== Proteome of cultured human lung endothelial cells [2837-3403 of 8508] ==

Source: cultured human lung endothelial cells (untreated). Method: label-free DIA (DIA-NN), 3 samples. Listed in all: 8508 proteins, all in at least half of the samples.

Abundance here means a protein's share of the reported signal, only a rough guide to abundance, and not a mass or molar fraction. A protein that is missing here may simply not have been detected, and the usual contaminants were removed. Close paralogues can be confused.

gene,accession,share (ppm),seen in
ABCF3,Q9NUQ8,35,3/3
PRRC2C,Q9Y520,35,3/3
VPS28,Q9UK41,35,3/3
VPS26B,Q4G0F5,35,3/3
PALM,O75781,35,3/3
LPCAT1,Q8NF37,35,3/3
ARAP3,Q8WWN8,35,3/3
BABAM2,Q9NXR7,35,3/3
SENP3,Q9H4L4,35,3/3
BCAS2,O75934,35,3/3
WDR36,Q8NI36,35,3/3
MRPS28,Q9Y2Q9,34,3/3
CTBP2,P56545,34,3/3
STX4,Q12846,34,3/3
NDRG4,Q9ULP0,34,3/3
WDR5,P61964,34,3/3
CHMP6,Q96FZ7,34,3/3
SNX18,Q96RF0,34,3/3
GRSF1,Q12849,34,3/3
TGFB1,P01137,34,3/3
LAMTOR2,Q9Y2Q5,34,3/3
STX5,Q13190,34,3/3
CEBPZ,Q03701,34,3/3
PHF2,O75151,34,3/3
WLS,Q5T9L3,34,3/3
DDX24,Q9GZR7,34,3/3
CSNK1G2/CSNK1G1/CSNK1G3,P78368,34,3/3
PIGS,Q96S52,34,3/3
CDC123,O75794,34,3/3
SHROOM4,Q9ULL8,34,3/3
RNF168,Q8IYW5,34,3/3
NXF1,Q9UBU9,34,3/3
DHRS4,Q9BTZ2,34,3/3
HARS2,P49590,34,3/3
NHERF1,O14745,34,3/3
SPECC1L,Q69YQ0,34,3/3
EMC6,Q9BV81,34,3/3
TM7SF3,Q9NS93,34,3/3
KGD4,P82909,34,3/3
POLR2C,P19387,34,3/3
GOLGA3,Q08378,34,3/3
TIMM44,O43615,34,3/3
RAB11FIP5,Q9BXF6,34,3/3
PIP4K2C,Q8TBX8,34,3/3
HCCS,P53701,34,3/3
NVL,O15381,34,3/3
CPSF2,Q9P2I0,34,3/3
CHERP,Q8IWX8,34,3/3
SNAP29,O95721,34,3/3
EXOC5,O00471,34,3/3
CLUH,O75153,34,3/3
RAPH1,Q70E73,34,3/3
MPI,P34949,34,3/3
EXOSC1,Q9Y3B2,34,3/3
MRPS18B,Q9Y676,34,3/3
TP53RK,Q96S44,34,3/3
BAZ1B,Q9UIG0,34,3/3
MRPL28,Q13084,34,3/3
STXBP1,P61764,34,3/3
SLC25A12,O75746,34,3/3
AASS,Q9UDR5,34,3/3
ZPR1,O75312,34,3/3
UBE2G1,P62253,34,3/3
MSH6,P52701,34,3/3
FKBP7,Q9Y680,34,3/3
LRCH3,Q96II8,34,3/3
COMMD8,Q9NX08,34,3/3
DRG2,P55039,34,3/3
PLEKHG1,Q9ULL1,33,3/3
LIMK1,P53667,33,3/3
TNFRSF10B,O14763,33,3/3
NUDT4B/NUDT11/NUDT4,A0A024RBG1,33,3/3
TEX10,Q9NXF1,33,3/3
HTRA3,P83110,33,3/3
NHERF2,Q15599,33,3/3
MRPL27,Q9P0M9,33,3/3
CBR3,O75828,33,3/3
PUM1,Q14671,33,3/3
IFT27,Q9BW83,33,3/3
CHRAC1,Q9NRG0,33,3/3
FKBP11,Q9NYL4,33,3/3
SNX27,Q96L92,33,3/3
PCID2,Q5JVF3,33,3/3
TGFBR2,P37173,33,3/3
RAB3GAP1,Q15042,33,3/3
GUK1,Q16774,33,3/3
AP1G2,O75843,33,3/3
ATXN7L3B,Q96GX2,33,3/3
CIAO1,O76071,33,3/3
NUP35,Q8NFH5,33,3/3
WASHC5,Q12768,33,3/3
MOB2,Q70IA6,33,3/3
VMP1,Q96GC9,33,3/3
FHIP2A,Q5W0V3,33,3/3
FUCA2,Q9BTY2,33,3/3
EXOSC4,Q9NPD3,33,3/3
SLC44A1,Q8WWI5,33,3/3
PLIN2,Q99541,33,3/3
POLR2I,P36954,33,3/3
PYM1,Q9BRP8,33,3/3
LSS,P48449,33,3/3
CLPX,O76031,33,3/3
VPS26C,O14972,33,3/3
AHCYL1,O43865,33,3/3
MRRF,Q96E11,33,3/3
MROH1,Q8NDA8,33,3/3
GMPR,P36959,33,3/3
LIN7C,Q9NUP9,33,3/3
VAMP7,P51809,33,3/3
CUL5,Q93034,33,3/3
PCCB,P05166,33,3/3
SPHK1,Q9NYA1,33,3/3
PDE12,Q6L8Q7,33,3/3
ARFGEF1,Q9Y6D6,33,3/3
TPRKB,Q9Y3C4,33,3/3
MRE11,P49959,33,3/3
ERMP1,Q7Z2K6,33,3/3
CDK17,Q00537,33,3/3
PSME3IP1,Q9GZU8,33,3/3
TMEM97,Q5BJF2,33,3/3
RAB28,P51157,33,3/3
RAB3B,P20337,33,3/3
GOLIM4,O00461,33,3/3
L3HYPDH,Q96EM0,33,3/3
ATP13A1,Q9HD20,33,3/3
MAP2K3,P46734,33,3/3
EPHB4,P54760,32,3/3
NOL9,Q5SY16,32,3/3
RRAS2,P62070,32,3/3
PRPF38A,Q8NAV1,32,3/3
SMDT1,Q9H4I9,32,3/3
MPG,P29372,32,3/3
DHX37,Q8IY37,32,3/3
PURB,Q96QR8,32,3/3
MYO9B,Q13459,32,3/3
MSRB3,Q8IXL7,32,3/3
ARGLU1,Q9NWB6,32,3/3
ATXN2,Q99700,32,3/3
SH3D19,Q5HYK7,32,3/3
DERPC,P0CG12,32,3/3
BRD4,O60885,32,3/3
COA6,Q5JTJ3,32,3/3
CTPS2,Q9NRF8,32,3/3
ABHD11,Q8NFV4,32,3/3
MT-ND4,P03905,32,3/3
RFTN1,Q14699,32,3/3
DDRGK1,Q96HY6,32,3/3
TBL3,Q12788,32,3/3
AGFG1,P52594,32,3/3
ASCC2,Q9H1I8,32,3/3
XPO5,Q9HAV4,32,3/3
ACTBL2,Q562R1,32,3/3
ROCK1,Q13464,32,3/3
RPF2,Q9H7B2,32,3/3
NBAS,A2RRP1,32,3/3
TBL2,Q9Y4P3,32,3/3
ISG15,P05161,32,3/3
RIPOR1,Q6ZS17,32,3/3
BAG2,O95816,32,3/3
FNDC3A,Q9Y2H6,32,3/3
TMBIM1,Q969X1,32,3/3
SNAPIN,O95295,32,3/3
BCCIP,Q9P287,32,3/3
DCTD,P32321,32,3/3
IAH1,Q2TAA2,32,3/3
EML4,Q9HC35,32,3/3
NUDT14,O95848,32,3/3
DENND10,Q8TCE6,32,3/3
M6PR,P20645,32,3/3
SLC27A4,Q6P1M0,32,3/3
PRRC2B,Q5JSZ5,32,3/3
JAG2,Q9Y219,32,3/3
HMGCL,P35914,32,3/3
SIN3A,Q96ST3,32,3/3
RNF31,Q96EP0,32,3/3
EPN2,O95208,32,3/3
TMEM65,Q6PI78,32,3/3
UNC119,Q13432,32,3/3
SETD3,Q86TU7,32,3/3
LAMB2,P55268,32,3/3
TEK,Q02763,32,3/3
VPS16,Q9H269,32,3/3
MFN2,O95140,32,3/3
PWP2,Q15269,32,3/3
STAT5A/STAT5B,P42229,32,3/3
RBM10,P98175,32,3/3
NAPRT,Q6XQN6,32,3/3
TRAPPC5,Q8IUR0,32,3/3
POLDIP2,Q9Y2S7,32,3/3
GRAMD1C,Q8IYS0,32,3/3
DBT,P11182,32,3/3
BMX,P51813,31,3/3
ALAD,P13716,31,3/3
WIPF2,Q8TF74,31,3/3
VPS51,Q9UID3,31,3/3
DNAJB6,O75190,31,3/3
ATAD1,Q8NBU5,31,3/3
STRN4,Q9NRL3,31,3/3
MTHFD2,P13995,31,3/3
STAT6,P42226,31,3/3
RPP25,Q9BUL9,31,3/3
THOC2,Q8NI27,31,3/3
PPL,O60437,31,3/3
TSR1,Q2NL82,31,3/3
LAS1L,Q9Y4W2,31,3/3
MRPL3,P09001,31,3/3
METTL26,Q96S19,31,3/3
UBAP2,Q5T6F2,31,3/3
ZC3HAV1L,Q96H79,31,3/3
IQGAP2,Q13576,31,3/3
NDUFA11,Q86Y39,31,3/3
SCRIB,Q14160,31,3/3
APOO,Q9BUR5,31,3/3
ADI1,Q9BV57,31,3/3
MIDEAS,Q6PJG2,31,3/3
PTPRE,P23469,31,3/3
MRPS12,O15235,31,3/3
ANO6,Q4KMQ2,31,3/3
EMC3,Q9P0I2,31,3/3
PAPOLA,P51003,31,3/3
COMMD10,Q9Y6G5,31,3/3
CCNY,Q8ND76,31,3/3
MCM6,Q14566,31,3/3
ZNF318,Q5VUA4,31,3/3
MRPS27,Q92552,31,3/3
GLYR1,Q49A26,31,3/3
EXOSC8,Q96B26,31,3/3
MYCBP2,O75592,31,3/3
AAAS,Q9NRG9,31,3/3
WDFY1,Q8IWB7,31,3/3
WIPF1,O43516,31,3/3
SIGMAR1,Q99720,31,3/3
SAP30BP,Q9UHR5,31,3/3
ACVRL1,P37023,31,3/3
ABLIM3,O94929,31,3/3
MGAT1,P26572,31,3/3
NFKBIB,Q15653,31,3/3
TBC1D4,O60343,31,3/3
BCAM,P50895,31,3/3
DIS3L2,Q8IYB7,31,3/3
PHIP,Q8WWQ0,31,3/3
FXR2,P51116,31,3/3
GEMIN5,Q8TEQ6,31,3/3
NMT2,O60551,31,3/3
MFAP2,P55001,31,3/3
SMARCC2,Q8TAQ2,31,3/3
TRADD,Q15628,31,3/3
PPCS,Q9HAB8,31,3/3
MAN2A1,Q16706,31,3/3
MCM4,P33991,31,3/3
PPP1R8,Q12972,31,3/3
GABARAPL2,P60520,31,3/3
PPP1R13L,Q8WUF5,31,3/3
HK2,P52789,31,3/3
DLG1,Q12959,31,3/3
DNAAF5,Q86Y56,31,3/3
ARMC9,Q7Z3E5,31,3/3
RNF20,Q5VTR2,31,3/3
TBCE,Q15813,30,3/3
DDX47,Q9H0S4,30,3/3
NDUFA3,O95167,30,3/3
ACADSB,P45954,30,3/3
IRF3,Q14653,30,3/3
LMF2,Q9BU23,30,3/3
WASHC3,Q9Y3C0,30,3/3
ERC1,Q8IUD2,30,3/3
MAP1LC3B2/MAP1LC3B,A6NCE7,30,3/3
MRPS30,Q9NP92,30,3/3
MGLL,Q99685,30,3/3
PAXX,Q9BUH6,30,3/3
FOXK1,P85037,30,3/3
RNMT,O43148,30,3/3
SYNJ2,O15056,30,3/3
PLD1,Q13393,30,3/3
XPO7,Q9UIA9,30,3/3
CD2BP2,O95400,30,3/3
B4GALT1,P15291,30,3/3
ROMO1,P60602,30,3/3
STK10,O94804,30,3/3
PDPR,Q8NCN5,30,3/3
OXA1L,Q15070,30,3/3
ADAM17,P78536,30,3/3
MTMR2,Q13614,30,3/3
SHFL,Q9NUL5,30,3/3
DECR2,Q9NUI1,30,3/3
RRP36,Q96EU6,30,3/3
SMTN,P53814,30,3/3
CDC42EP1,Q00587,30,3/3
PIEZO1,Q92508,30,3/3
CDK1,P06493,30,3/3
MEAK7,Q6P9B6,30,3/3
ENDOG,Q14249,30,3/3
NDUFB5,O43674,30,3/3
SASH1,O94885,30,3/3
MAK16,Q9BXY0,30,3/3
SRGAP2,O75044,30,3/3
STRIP1,Q5VSL9,30,3/3
DEGS1,O15121,30,3/3
PSMG2,Q969U7,30,3/3
EXOC1,Q9NV70,30,3/3
CSTF2T,Q9H0L4,30,3/3
TRRAP,Q9Y4A5,30,3/3
BLOC1S2,Q6QNY1,30,3/3
RNF126,Q9BV68,30,3/3
TAP1,Q03518,30,3/3
PCK2,Q16822,30,3/3
RRAGA,Q7L523,30,3/3
RABAC1,Q9UI14,30,3/3
EIF4G3,O43432,30,3/3
SMARCA4,P51532,30,3/3
CFDP1,Q9UEE9,30,3/3
KDM3B,Q7LBC6,30,3/3
PGPEP1,Q9NXJ5,30,3/3
ELOVL1,Q9BW60,30,3/3
SCO1,O75880,30,3/3
LRCH1,Q9Y2L9,30,3/3
ABCB8,Q9NUT2,30,3/3
RABL6,Q3YEC7,30,3/3
MCCC2,Q9HCC0,30,3/3
RPS6KB1,P23443,30,3/3
TM9SF1,O15321,30,3/3
GBP1,P32455,30,3/3
NOL6,Q9H6R4,30,3/3
OPA3,Q9H6K4,30,3/3
COMMD2,Q86X83,29,3/3
LRBA,P50851,29,3/3
CPQ,Q9Y646,29,3/3
DDX56,Q9NY93,29,3/3
USP8,P40818,29,3/3
SNX4,O95219,29,3/3
VAMP8,Q9BV40,29,3/3
LRRC32,Q14392,29,3/3
ANGPT2,O15123,29,3/3
TSPAN14,Q8NG11,29,3/3
MCM2,P49736,29,3/3
FLAD1,Q8NFF5,29,3/3
BET1L,Q9NYM9,29,3/3
ARL6IP4,Q66PJ3,29,3/3
GTF2F1,P35269,29,3/3
HLA-DPB1,P04440,29,3/3
ZNF638,Q14966,29,3/3
NUDT19,A8MXV4,29,3/3
NDUFAF4,Q9P032,29,3/3
PTPRM,P28827,29,3/3
MRPL18,Q9H0U6,29,3/3
CELF2,O95319,29,3/3
SLC35F6,Q8N357,29,3/3
CDKN2A,P42771,29,3/3
MRPL44,Q9H9J2,29,3/3
WDR82,Q6UXN9,29,3/3
SNX5,Q9Y5X3,29,3/3
TMPO,P42166,29,3/3
THOC1,Q96FV9,29,3/3
AP1S2,P56377,29,3/3
NMRAL1,Q9HBL8,29,3/3
YIF1B,Q5BJH7,29,3/3
HIP1,O00291,29,3/3
SEL1L,Q9UBV2,29,3/3
KIF1C,O43896,29,3/3
DUSP12,Q9UNI6,29,3/3
WDR12,Q9GZL7,29,3/3
SEMA6B,Q9H3T3,29,3/3
KDR,P35968,29,3/3
IDH3B,O43837,29,3/3
BIN3,Q9NQY0,29,3/3
PYCR2,Q96C36,29,3/3
MANSC1,Q9H8J5,29,3/3
NDST1,P52848,29,3/3
LRRFIP2,Q9Y608,29,3/3
TRIP4,Q15650,29,3/3
UBAP1,Q9NZ09,29,3/3
ABCA3,Q99758,29,3/3
FILIP1L,Q4L180,29,3/3
NR2F1/NR2F2,P10589,29,3/3
DNASE1L1,P49184,29,3/3
INPP1,P49441,29,3/3
UTP4,Q969X6,29,3/3
CTTNBP2NL,Q9P2B4,29,3/3
SLC33A1,O00400,29,3/3
FAM120B,Q96EK7,29,3/3
EXOC6,Q8TAG9,29,3/3
SLC12A2,P55011,29,3/3
CASP4,P49662,29,3/3
TNFAIP2,Q03169,29,3/3
GGT5,P36269,29,3/3
SCARF1,Q14162,29,3/3
HYPK,Q9NX55,29,3/3
MEPCE,Q7L2J0,29,3/3
USP15,Q9Y4E8,29,3/3
PPM1A,P35813,29,3/3
PKN2,Q16513,29,3/3
PLXNA2,O75051,29,3/3
APOL2,Q9BQE5,29,3/3
MARCHF5,Q9NX47,29,3/3
CYFIP2,Q96F07,29,3/3
MT-ND5,P03915,29,3/3
CCZ1B/CCZ1,P86790,29,3/3
SEC14L2,O76054,29,3/3
PITHD1,Q9GZP4,29,3/3
TRAK1,Q9UPV9,29,3/3
TSNAX,Q99598,29,3/3
PRKAA2/PRKAA1,P54646,29,3/3
NENF,Q9UMX5,29,3/3
NMD3,Q96D46,29,3/3
MTA1,Q13330,29,3/3
ARSB,P15848,29,3/3
CBX5,P45973,29,3/3
RFT1,Q96AA3,29,3/3
KIAA2013,Q8IYS2,29,3/3
SDAD1,Q9NVU7,29,3/3
MPP1,Q00013,29,3/3
GLA,P06280,29,3/3
BUD31,P41223,28,3/3
YTHDF3,Q7Z739,28,3/3
DIS3,Q9Y2L1,28,3/3
CEMIP2,Q9UHN6,28,3/3
MPHOSPH10,O00566,28,3/3
ENOPH1,Q9UHY7,28,3/3
COX7A2L,O14548,28,3/3
LARP4,Q71RC2,28,3/3
TNFSF4,P23510,28,3/3
MRPS24,Q96EL2,28,3/3
FAF1,Q9UNN5,28,3/3
C19orf53,Q9UNZ5,28,3/3
NUDCD3,Q8IVD9,28,3/3
APOOL,Q6UXV4,28,3/3
CCDC25,Q86WR0,28,3/3
AARSD1,Q9BTE6,28,3/3
EXOSC10,Q01780,28,3/3
JCAD,Q9P266,28,3/3
POGLUT3,Q7Z4H8,28,3/3
KEAP1,Q14145,28,3/3
WASHC4,Q2M389,28,3/3
DNAJC2,Q99543,28,3/3
MTCH1,Q9NZJ7,28,3/3
SYAP1,Q96A49,28,3/3
HGH1,Q9BTY7,28,3/3
ARFIP1,P53367,28,3/3
GGCX,P38435,28,3/3
RRP8,O43159,28,3/3
ADO,Q96SZ5,28,3/3
ETV6,P41212,28,3/3
LARP4B,Q92615,28,3/3
AHCYL2,Q96HN2,28,3/3
TGFB1I1,O43294,28,3/3
SMNDC1,O75940,28,3/3
CARD16,Q5EG05,28,3/3
MAP1A,P78559,28,3/3
CSTF1,Q05048,28,3/3
RMDN1,Q96DB5,28,3/3
DNAJC11,Q9NVH1,28,3/3
JMJD6,Q6NYC1,28,3/3
TRIM3,O75382,28,3/3
SRC,P12931,28,3/3
PTDSS1,P48651,28,3/3
SMAGP,Q0VAQ4,28,3/3
MPC2,O95563,28,3/3
SSU72,Q9NP77,28,3/3
BRCC3,P46736,28,3/3
LUC7L,Q9NQ29,28,3/3
PPP1R12C,Q9BZL4,28,3/3
TSPAN9,O75954,28,3/3
FUT8,Q9BYC5,28,3/3
POLR1C,O15160,28,3/3
IDH3G,P51553,28,3/3
RAB9A,P51151,28,3/3
UTP20,O75691,28,3/3
COMMD5,Q9GZQ3,28,3/3
REPS1,Q96D71,28,3/3
CDH2,P19022,28,3/3
NUFIP2,Q7Z417,28,3/3
CNPY3,Q9BT09,28,3/3
MRPS35,P82673,28,3/3
LRRC8C,Q8TDW0,28,3/3
SLC31A1,O15431,28,3/3
GRK2,P25098,28,3/3
CDKN1A,P38936,28,3/3
CDK2,P24941,28,3/3
TIMM23,O14925,28,3/3
CLCC1,Q96S66,27,3/3
IKBKG,Q9Y6K9,27,3/3
TRAPPC2L,Q9UL33,27,3/3
UBE2O,Q9C0C9,27,3/3
DESI1,Q6ICB0,27,3/3
OSTM1,Q86WC4,27,3/3
MAP2K4,P45985,27,3/3
EGFL7,Q9UHF1,27,3/3
STK38,Q15208,27,3/3
ARMC10,Q8N2F6,27,3/3
MMGT1,Q8N4V1,27,3/3
CDK5,Q00535,27,3/3
YIF1A,O95070,27,3/3
UBL4A,P11441,27,3/3
MCU,Q8NE86,27,3/3
RBM42,Q9BTD8,27,3/3
BABAM1,Q9NWV8,27,3/3
SRGN,P10124,27,3/3
MRPS9,P82933,27,3/3
SMIM20,Q8N5G0,27,3/3
MPZL1,O95297,27,3/3
TOR1A,O14656,27,3/3
BAG5,Q9UL15,27,3/3
COASY,Q13057,27,3/3
SNRNP27,Q8WVK2,27,3/3
MAN2C1,Q9NTJ4,27,3/3
NME3,Q13232,27,3/3
MRI1,Q9BV20,27,3/3
NAA25,Q14CX7,27,3/3
FLT1,P17948,27,3/3
CBLB,Q13191,27,3/3
ERGIC3,Q9Y282,27,3/3
CACNA2D1,P54289,27,3/3
ITPRIP,Q8IWB1,27,3/3
PRP4K,Q13523,27,3/3
SCYL2,Q6P3W7,27,3/3
FYTTD1,Q96QD9,27,3/3
THY1,P04216,27,2/3
LARS2,Q15031,27,3/3
MRPL57,Q9BQC6,27,3/3
HSPA14,Q0VDF9,27,3/3
NUP58,Q9BVL2,27,3/3
RHOT1,Q8IXI2,27,3/3
COPG2,Q9UBF2,27,3/3
SETD7,Q8WTS6,27,3/3
LAMA5,O15230,27,3/3
PAAF1,Q9BRP4,27,3/3
TUBGCP2,Q9BSJ2,27,3/3
AUP1,Q9Y679,27,3/3
ARHGEF15,O94989,27,3/3
MRPL42,Q9Y6G3,27,3/3
NUDCD2,Q8WVJ2,27,3/3
PDCL,Q13371,27,3/3
CPSF1,Q10570,27,3/3
SLTM,Q9NWH9,27,3/3
MKLN1,Q9UL63,27,3/3
ME3,Q16798,27,3/3
POLR1D,P0DPB6,27,3/3
RABL3,Q5HYI8,27,3/3
SNX29,Q8TEQ0,27,3/3
DCTN5,Q9BTE1,27,3/3
GNL2,Q13823,27,3/3
CXCL11,O14625,27,2/3
TOR4A,Q9NXH8,27,3/3
EML1,O00423,27,3/3
PUM3,Q15397,27,3/3
MCMBP,Q9BTE3,27,3/3
SLC43A3,Q8NBI5,27,3/3
CCDC86,Q9H6F5,27,3/3
MRPL51,Q4U2R6,27,3/3
PRKAG1,P54619,27,3/3
MVB12A,Q96EY5,27,3/3
STXBP2,Q15833,27,3/3
RSRC2,Q7L4I2,26,3/3
SMPD4,Q9NXE4,26,3/3
MYD88,Q99836,26,3/3
ARID4B,Q4LE39,26,3/3
SPG11,Q96JI7,26,3/3
UTP14A,Q9BVJ6,26,3/3
DPM3,Q9P2X0,26,3/3
DCXR,Q7Z4W1,26,3/3
URB1,O60287,26,3/3
YAP1,P46937,26,3/3
DCAF8,Q5TAQ9,26,3/3
ECHDC1,Q9NTX5,26,3/3
TBCEL,Q5QJ74,26,3/3
NTPCR,Q9BSD7,26,3/3
ACOT1,Q86TX2,26,3/3